**Lipids of rat distal colon detected in negative-ion mode**

Whole distal colon was taken from rats fed a control diet without fish oil and without tumors. Lipids were extracted and profiled by reversed-phase liquid chromatography with high-resolution mass spectrometry in negative-ion mode. This mode mainly captures free fatty acids and acidic or ethanolamine-containing phospholipids, such as PE, PS, PI, PG and cardiolipin.

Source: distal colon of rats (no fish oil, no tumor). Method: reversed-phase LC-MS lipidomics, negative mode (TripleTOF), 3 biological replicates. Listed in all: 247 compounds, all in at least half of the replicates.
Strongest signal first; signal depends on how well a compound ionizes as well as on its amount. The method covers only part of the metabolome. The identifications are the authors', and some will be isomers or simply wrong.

* FA 18:1
* FA 18:0
* FA 16:0
* Arachidonic acid
* FA 18:2
* PE P-38:4
* PE P-40:4
* PE P-36:4
* PS 36:1
* PC 36:4
* PC 34:1
* PE 40:4
* PC 38:4
* PS 38:4
* PE 38:5
* PE P-40:5
* PS 40:4
* FA 20:1
* FA 24:0
* PE P-38:6
* LPE 18:0
* PC 36:1
* FA 20:0
* PC 32:0
* CL 74:7
* PE P-38:3
* FA 22:0
* PE P-40:6
* PI 38:4
* PE 36:2
* PE P-34:1
* PE 40:5
* PE P-36:1
* PE P-40:3
* FA 20:2
* PC 34:2
* PC 32:1
* PE P-36:2
* CL 74:3
* FA 24:1
* PS 40:5
* PE 34:1
* PC 38:5
* PC 36:3
* PE 40:6
* PS 38:3
* PE P-42:5
* FA 22:1
* PC 30:0
* PG 34:1
* PE 36:3
* PS 40:6
* PE P-42:4
* PC 40:4
* PC 40:9
* FA 22:3
* PC 38:6
* PS 36:2
* PI 34:1
* PE 42:4
* PE P-38:1
* PC 38:2
* PE P-38:2
* PI 38:3
* PE P-34:0
* PC 40:5
* PC 38:1
* PE 40:1
* PE 40:3
* PE 35:4
* PC 34:4
* PC 40:1
* PC 33:1
* PC 36:5
* PC 28:0
* PC 30:1
* PE 42:1
* PE 40:2
* PE 38:2
* PC 34:3
* PC 40:8
* PE 38:1
* PE 40:8
* PA 38:4
* CL 78:3
* PS 38:1
* PE P-40:2
* PE P-36:5
* PG 36:2
* PC 36:0
* PE P-42:6
* PA 36:1
* PC 42:1
* PG 38:4
* PI 36:1
* FA 22:2
* PE 37:4
* PC 33:2
* PE 44:4
* PS 35:1
* PS 38:2
* PC 35:4
* PI 36:4
* PE 42:3
* LPE 22:4
* PS 34:1
* PG 40:6
* PC 40:6
* PC 29:0
* PI 38:5
* PG 44:9
* PI 36:2
* PC 42:2
* PE P-36:0
* PC 40:3
* PE 33:2
* PC 42:4
* PE 42:2
* PC 35:1
* PE 39:4
* FA 24:2
* PG 40:7
* PE 37:5
* PE 32:1
* PC 35:2
* PS 39:4
* PG 44:10
* PE 35:1
* CL 72:6
* PI 40:4
* PC 38:7
* PC 42:5
* PI 40:5
* PC 38:0
* PS 38:5
* CL 72:7
* PC 31:1
* PA 34:0
* PE 30:0
* PE 34:0
* CL 72:5
* PE 41:1
* CL 74:8
* PC 40:7
* PG 44:11
* PG 40:5
* LPE 20:0
* PG 38:5
* PE 39:6
* PG 42:9
* PC 33:0
* PE 41:4
* PI 36:3
* PG 42:8
* PI 34:2
* PC 41:1
* PC 42:3
* PS 38:6
* FA 24:3
* CL 74:9
* PE 39:1
* PC 37:4
* PE 36:0
* PG 36:4
* PC 39:1
* PG 40:8
* PG 44:12
* PG 40:4
* CL 76:10
* PG 34:2
* PE 43:4
* PG 36:3
* PE 38:7
* PG 44:8
* PG 42:10
* PC 35:3
* PG 42:7
* PS 36:4
* PE 35:2
* CL 72:8
* LPE 22:5
* LPE 22:1
* PE 37:1
* PC 44:5
* PE P-34:3
* PC 30:2
* PG 33:0
* PE 44:3
* CL 70:5
* CL 76:9
* PE 39:3
* CL 76:8
* PC 32:4
* PG 38:2
* PC 40:0
* PE 37:2
* CL 74:6
* PC 34:5
* PC 42:6
* PC 44:3
* PC 42:8
* PG 42:6
* PA 34:1
* PG 38:6
* PC 43:4
* CL 70:4
* LPE 24:1
* PS 40:7
* PE 46:4
* PC 26:0
* PI 38:6
* PC 44:2
* PE 37:6
* PE 44:2
* PC 27:0
* PE 37:3
* PI 40:6
* PG 32:0
* CL 68:1
* PE 35:0
* PE P-40:0
* PG 33:1
* PE 43:1
* PE P-30:0
* PE 36:6
* PE 44:1
* PE 33:0
* CL 68:2
* LPE 21:0
* PC 42:11
* PA 38:5
* LPE 24:4
* LPE 22:2
* PG 38:7
* PC 46:4
* PG 32:1
* LPE 14:0
* PS 39:6
* LPE 26:0
* PE 40:0
* PE 38:0
* PE 31:0
* PE P-33:0
* PC 44:8
* PC 34:6
* PG 42:11
* PA 36:4

Free palmitic, stearic and oleic acids (FA 16:0, 18:0, 18:1) and arachidonic acid lead the list. Just behind them are ethanolamine plasmalogens such as PE P-38:4, PE P-40:4 and PE P-36:4, which in tissues commonly carry arachidonate. Free fatty acid levels in tissue extracts can rise with lipolysis during handling.